OPG042, Virion nicking-joining enzyme, Vaccinia virus [P18377]

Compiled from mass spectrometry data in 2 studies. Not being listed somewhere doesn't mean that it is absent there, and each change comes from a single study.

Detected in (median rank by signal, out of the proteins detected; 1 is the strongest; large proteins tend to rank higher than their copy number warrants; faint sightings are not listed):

HFFF-TERT fibroblasts (Homo sapiens with Vaccinia virus)  no. 1500 of 7200 (1 study)

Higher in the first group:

human HFFF-TERT fibroblasts | vaccinia virus 6 h vs 18 h mock | 4.3x (n=3)
human HFFF-TERT fibroblasts | vaccinia virus 8 h vs 18 h mock | 6.9x (n=3)
human HFFF-TERT fibroblasts | vaccinia virus 12 h vs 18 h mock | 10x (n=3)
human HFFF-TERT fibroblasts | vaccinia virus 18 h vs 18 h mock | 12x (n=3)
human PANC-1 pancreatic carcinoma cells | vvDD-IL15 vaccinia virus infection vs mock | 5.4x (n=4)
human PANC-1 pancreatic carcinoma cells | vvDD-IL2 vaccinia virus infection vs mock | 4.6x (n=4)

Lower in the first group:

human HFFF-TERT fibroblasts | MG132 (from 2 h after infection) vs no MG132, in vaccinia virus infection at 12 h | 2.3x (n=3)

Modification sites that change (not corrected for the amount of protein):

S422 phosphorylation (P18377): human PANC-1 pancreatic carcinoma cells | vvDD-IL2 vaccinia virus infection vs mock | 3.6x higher (n=4)